TG 56:4

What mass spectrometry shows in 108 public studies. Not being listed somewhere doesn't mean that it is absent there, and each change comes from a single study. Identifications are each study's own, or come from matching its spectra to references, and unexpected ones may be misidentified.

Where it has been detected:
- blood plasma (Homo sapiens)  14 studies
- liver (Mus musculus)  9 studies
- blood serum (Homo sapiens)  6 studies
- blood plasma (Mus musculus)  6 studies
- feces (Homo sapiens)  4 studies
- cerebral cortex (Mus musculus)  4 studies
- sciatic nerve (Mus musculus)  3 studies
- blood plasma (Rattus norvegicus)  3 studies
- breast cancer cell lines (Homo sapiens)  2 studies
- kidney cancer cell lines (Homo sapiens)  2 studies
- liver cancer cell lines (Homo sapiens)  2 studies
- prostate cancer cell lines (Homo sapiens)  2 studies
- stomach cancer cell lines (Homo sapiens)  2 studies
- thyroid cancer cells (Homo sapiens)  2 studies
- urinary tract cancer cells (Homo sapiens)  2 studies
- Huh-7 Lok cells (Homo sapiens)  2 studies
- subcutaneous adipose tissue (Homo sapiens)  2 studies
- heart (Mus musculus)  2 studies
- cecal contents (Mus musculus)  2 studies
- peritoneal macrophages (Mus musculus)  2 studies
- bone marrow-derived macrophages (Mus musculus)  2 studies
- retina (Mus musculus)  2 studies
- skeletal muscle (Mus musculus)  2 studies
- basal ganglia (Mus musculus)  2 studies
- cerebellum (Mus musculus)  2 studies
- hippocampus (Mus musculus)  2 studies
- hypothalamus (Mus musculus)  2 studies
- medulla (Mus musculus)  2 studies
- midbrain (Mus musculus)  2 studies
- olfactory bulb (Mus musculus)  2 studies
- pons (Mus musculus)  2 studies
- thalamus (Mus musculus)  2 studies
- lung airways (Mus musculus)  2 studies
- blood serum (Mus musculus)  2 studies
- liver (Rattus norvegicus)  2 studies
- feces (microbial community with Homo sapiens)  2 studies
- eggs (Aedes albopictus)  1 study
- bulb (Allium sativum)  1 study
- seed (Arabidopsis thaliana)  1 study
- blood plasma (Bos taurus)  1 study
- follicular fluid (Bos taurus)  1 study
- duodenum (Canis lupus familiaris)  1 study
- ileum (Canis lupus familiaris)  1 study
- head (Drosophila melanogaster)  1 study
- autonomic ganglia cancer cell lines (Homo sapiens)  1 study
- biliary tract cancer cell lines (Homo sapiens)  1 study
- bone cancer cell lines (Homo sapiens)  1 study
- central nervous system cancer cell lines (Homo sapiens)  1 study
- endometrium cancer cell lines (Homo sapiens)  1 study
- haematopoietic and lymphoid cancer cell lines (Homo sapiens)  1 study
- large intestine cancer cell lines (Homo sapiens)  1 study
- lung cancer cell lines (Homo sapiens)  1 study
- esophagus cancer cell lines (Homo sapiens)  1 study
- ovary cancer cell lines (Homo sapiens)  1 study
- pancreas cancer cell lines (Homo sapiens)  1 study
- pleura cancer cell lines (Homo sapiens)  1 study
- salivary gland cancer cell lines (Homo sapiens)  1 study
- skin cancer cell lines (Homo sapiens)  1 study
- soft tissue cancer cell lines (Homo sapiens)  1 study
- upper aerodigestive tract cancer cell lines (Homo sapiens)  1 study
- MDA-MB-468 cells (Homo sapiens)  1 study
- adipocytes (Homo sapiens)  1 study
- urine (Homo sapiens)  1 study
- Huh7 cells (Homo sapiens)  1 study
- GSC 8-11 cells (Homo sapiens)  1 study
- pancreatic cyst fluid (Homo sapiens)  1 study
- skeletal muscle (Homo sapiens)  1 study
- muscle (Homo sapiens)  1 study
- liver (Homo sapiens)  1 study
- AML cell lines (Homo sapiens)  1 study
- B-cell ALL cell lines (Homo sapiens)  1 study
- B-cell lymphoma cell lines (Homo sapiens)  1 study
- CML cell lines (Homo sapiens)  1 study
- Ewing sarcoma cell lines (Homo sapiens)  1 study
- T-cell ALL cell lines (Homo sapiens)  1 study
- T-cell lymphoma cell lines (Homo sapiens)  1 study
- bile duct cancer cell lines (Homo sapiens)  1 study
- chondrosarcoma cell lines (Homo sapiens)  1 study
- colorectal cancer cell lines (Homo sapiens)  1 study
- endometrial cancer cell lines (Homo sapiens)  1 study
- esophageal cancer cell lines (Homo sapiens)  1 study
- giant cell tumor cells (Homo sapiens)  1 study
- glioma cells (Homo sapiens)  1 study
- other leukemia cell lines (Homo sapiens)  1 study
- NSCLC cell lines (Homo sapiens)  1 study
- small cell lung cancer cells (Homo sapiens)  1 study
- Burkitt lymphoma cell lines (Homo sapiens)  1 study
- diffuse large B-cell lymphoma cell lines (Homo sapiens)  1 study
- Hodgkin lymphoma cell lines (Homo sapiens)  1 study
- medulloblastoma cell lines (Homo sapiens)  1 study
- melanoma cell lines (Homo sapiens)  1 study
- mesothelioma cell lines (Homo sapiens)  1 study
- multiple myeloma cells (Homo sapiens)  1 study
- neuroblastoma cell lines (Homo sapiens)  1 study
- osteosarcoma cell lines (Homo sapiens)  1 study
- ovarian cancer cell lines (Homo sapiens)  1 study
- pancreatic cancer cell lines (Homo sapiens)  1 study
- soft tissue sarcoma cells (Homo sapiens)  1 study
- upper aerodigestive cancer cells (Homo sapiens)  1 study
- K562 cells (Homo sapiens)  1 study
- tongue (Homo sapiens)  1 study
- BT-549 cells (Homo sapiens)  1 study
- CD4+ T cells (Homo sapiens)  1 study
- breast milk (Homo sapiens)  1 study
- visceral adipose tissue (Homo sapiens)  1 study
- prostate (Homo sapiens)  1 study
- 22Rv1 cells (Homo sapiens)  1 study
- BE(2) cells (Homo sapiens)  1 study
- CHLA-122 cells (Homo sapiens)  1 study
- CHLA-15 cells (Homo sapiens)  1 study
- hepatocytes (Homo sapiens)  1 study
- HCT116 cells (Homo sapiens)  1 study
- brain organoids (Homo sapiens)  1 study
- stool (Homo sapiens)  1 study
- HEK293T cells (Homo sapiens)  1 study
- thyroid (Homo sapiens)  1 study
- frontal cortex (Homo sapiens)  1 study
- Hep3B cells (Homo sapiens)  1 study
- A549 cells (Homo sapiens)  1 study
- juvenile whole animal (Metacarcinus magister)  1 study
- proximal small intestine (Mus musculus)  1 study
- distal small intestine (Mus musculus)  1 study
- gastric antrum (Mus musculus)  1 study
- gastric corpus (Mus musculus)  1 study
- dorsal root ganglion (Mus musculus)  1 study
- macrophages (Mus musculus)  1 study
- epididymal adipose tissue (Mus musculus)  1 study
- cecum (Mus musculus)  1 study
- cecum (Mus musculus with Bacteroides thetaiotaomicron)  1 study
- kidney (Mus musculus)  1 study
- blood serum (Mus musculus with Toxoplasma gondii)  1 study
- inguinal adipose tissue (Mus musculus)  1 study
- perigonadal adipose tissue (Mus musculus)  1 study
- MC38 tumor (Mus musculus)  1 study
- visceral adipose tissue (Mus musculus)  1 study
- feces (Mus musculus)  1 study
- CD4+ T cells (Mus musculus)  1 study
- portal vein plasma (Mus musculus)  1 study
- supraspinatus muscle (Rattus norvegicus)  1 study
- distal colon (Rattus norvegicus)  1 study
- colon (Rattus norvegicus)  1 study
- intestinal neoplasm (Rattus norvegicus)  1 study
- blood serum (Rattus norvegicus)  1 study
- gastrocnemius muscle (Rattus norvegicus)  1 study
- heart (Rattus norvegicus)  1 study
- kidney (Rattus norvegicus)  1 study
- lung (Rattus norvegicus)  1 study
- fruit (Solanum lycopersicum)  1 study

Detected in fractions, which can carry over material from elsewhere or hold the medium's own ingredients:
- corpus luteum, lipid droplets (Bos taurus)  1 study
- culture medium (Homo sapiens)  1 study
- blood plasma, HDL (Homo sapiens)  1 study
- frontal cortex, extracellular vesicles (Homo sapiens)  1 study
- gastric antrum, isolated glands (Mus musculus)  1 study
- gastric corpus, isolated glands (Mus musculus)  1 study
- blood plasma, lipoprotein fractions (Mus musculus)  1 study

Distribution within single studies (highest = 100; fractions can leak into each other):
- Mus musculus: cerebellum 100, hypothalamus 60, olfactory bulb 55, hippocampus 55, down to pons 15

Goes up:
- diet reversal to 10% fat vs continued high-fat diet, at 24 weeks — blood plasma of male C57BL/6 mice — 2-fold (n=8)
- diet reversal to 10% fat vs continued high-fat diet, both with streptozotocin, at 24 weeks — blood plasma of male C57BL/6 mice — 2.8-fold (n=9)
- 2 h after GLA-rich meal vs fasting baseline — blood plasma of healthy adults in a meal-challenge crossover study — 5.1-fold (n=22)
- 2 h vs 0 h after a control-fat meal — blood plasma of healthy adult volunteers — 1.8-fold (n=20)
- 2 h vs 0 h after a gamma-linolenic acid (borage oil) meal — blood plasma of healthy adult volunteers — 4.5-fold (n=22)
- 4 h vs 0 h after a gamma-linolenic acid (borage oil) meal — blood plasma of healthy adult volunteers — 3.5-fold (n=22)
- 2 h after GLA-rich borage oil meal vs before the meal — blood plasma of healthy adults — 5-fold (n=22)
- 4 h after GLA-rich borage oil meal vs before the meal — blood plasma of healthy adults — 3.7-fold (n=22)
- 2 h vs 0 h after gamma-linolenic acid fat meal — blood plasma of healthy adults — 4.8-fold (n=22)
- 4 h vs 0 h after gamma-linolenic acid fat meal — blood plasma of healthy adults — 3.4-fold (n=22)
- 2 h vs 0 h after a gamma-linolenic acid-rich fat meal — blood plasma of healthy adults — 4-fold (n=22)
- 4 h vs 0 h after a gamma-linolenic acid-rich fat meal — blood plasma of healthy adults — 3.1-fold (n=22)
- gamma-linolenic acid-rich fat vs control fat meal, 2 h after the meal — blood plasma of healthy adults — 2.2-fold (n=20)
- 4 h after GLA fat meal vs baseline — blood plasma of healthy adult volunteers — 3.3-fold (n=22)
- 2 h vs 0 h after gamma-linolenic acid fat meal — blood plasma of healthy adult humans — 4.4-fold (n=22)
- 4 h vs 0 h after gamma-linolenic acid fat meal — blood plasma of healthy adult humans — 3.7-fold (n=22)
- 2 h after GLA-rich borage oil meal vs before the meal — blood plasma of healthy adults — 5.3-fold (n=22)
- gamma-linolenic acid (borage oil) meal vs control fat meal, both at 2 h — blood plasma of healthy adults — 2.3-fold (n=20)
- 4 h after gamma-linolenic acid (borage oil) meal vs before the meal — blood plasma of healthy adults — 3.2-fold (n=22)
- after meal vs before meal, control low-fat diet — blood plasma of rats fed a low-fat control diet — 1.7-fold (n=10)
- high-fat diet vs low-fat control diet, before meal — blood plasma of rats fed a high-fat diet vs blood plasma of rats fed a low-fat control diet — 3.5-fold (n=10)
- high-fat diet vs low-fat control diet, after meal — blood plasma of rats fed a high-fat diet vs blood plasma of rats fed a low-fat control diet — 2.1-fold (n=10)
- PTEN and TP53 knockout vs wild type, both 1 month old — human iPSC-derived brain organoids — 1.9-fold (n=5)
- PTEN, TP53, CDKN2A and CDKN2B knockout vs wild type, both 1 month old — human iPSC-derived brain organoids — 2.3-fold (n=5)
- PTEN and TP53 knockout vs wild type, both 4 months old — human iPSC-derived brain organoids — 3.6-fold (n=5)
- PTEN, TP53, CDKN2A and CDKN2B knockout vs wild type, both 4 months old — human iPSC-derived brain organoids — 2.5-fold (n=5)
- high-fat diet vs control diet, at 16 weeks — dorsal root ganglia of male C57BL/6 mice — 3.8-fold (n=10)
- high-fat diet vs control diet, at 24 weeks — dorsal root ganglia of male C57BL/6 mice — 3.5-fold (n=10)
- vegan diet vs omnivore diet — stool of healthy adult volunteers — 2.1-fold (n=8)
- outer layer of 3D spheroid vs 2D monolayer — human HCT 116 colon carcinoma cells — 8.1-fold (n=4)
- neuronal human alpha-synuclein expression vs control — heads of adult Drosophila melanogaster — 1.8-fold (n=3)
- oleic acid (24 h) vs basal medium, in wild-type PNPLA3 cells — human Hep3B cells expressing wild-type PNPLA3 — 1.9-fold (n=12)
- fatty acid-enriched medium vs untreated — cultured primary human hepatocytes — 1.6-fold (n=4)
- 1000 nM methotrexate (24 h) vs vehicle — human K562 cells — 3.1-fold (n=10)
- maternal high-fat diet vs maternal control diet, offspring on control diet — liver of adult male C57BL/6 mice — 6.9-fold (n=5)
- high-fat diet for mother and offspring vs control diet for both — liver of adult male C57BL/6 mice — 6-fold (n=4)
- 60 days after rotator cuff tear vs before tear — left supraspinatus muscle of rats — 3.7-fold (n=5)
- high fat diet vs control diet — visceral adipose tissue of C57BL/6 mice bearing MC38 tumors — 1.6-fold (n=5)

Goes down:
- high-fat diet vs control diet, at 16 weeks — blood plasma of male C57BL/6 mice — 3.3-fold (n=10)
- high-fat diet vs control diet, at 24 weeks — blood plasma of male C57BL/6 mice — 1.7-fold (n=8)
- enteral nutrition diet vs omnivore diet, day 5 — blood plasma of healthy adult volunteers — 1.6-fold (n=9)
- repeated closed-head impacts vs sham, 4 h after — serum of adult male and female Sprague-Dawley rats — 1.8-fold (n=11)
- 3 months after delivery vs at delivery — breast milk of lactating women — 1.9-fold (n=44)
- fish oil vs no fish oil, both with AOM — colon of rats — 2-fold (n=3)
- diet reversal to 10% fat vs continued high-fat diet, at 24 weeks — dorsal root ganglia of male C57BL/6 mice — 2.2-fold (n=10)
- diet reversal to 10% fat vs continued high-fat diet, both with streptozotocin, at 24 weeks — dorsal root ganglia of male C57BL/6 mice — 2.4-fold (n=10)
- exclusive enteral nutrition diet vs omnivore diet — stool of healthy adult volunteers — 2.2-fold (n=10)
- 8 weeks of endurance training vs sedentary control — heart of adult male F344 rats — 1.7-fold (n=5)
- macrophage Hif1a knockout vs wild type, maternal high-fat diet and control diet for offspring — liver of adult male C57BL/6 mice — 7-fold (n=5)

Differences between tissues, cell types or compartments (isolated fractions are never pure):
- bone marrow-derived macrophages vs resident peritoneal macrophages — Mus musculus — 3.3-fold lower (n=6)
- cerebellum vs cerebral cortex — brain regions of 92-week-old wild-type C57BL/6N mice — 2.6-fold higher (n=16)
- gastric corpus vs gastric antrum — Mus musculus — 2.7-fold lower (n=6)
- liver vs pancreas cancer cell lines — Homo sapiens — 2.2-fold higher (n=25)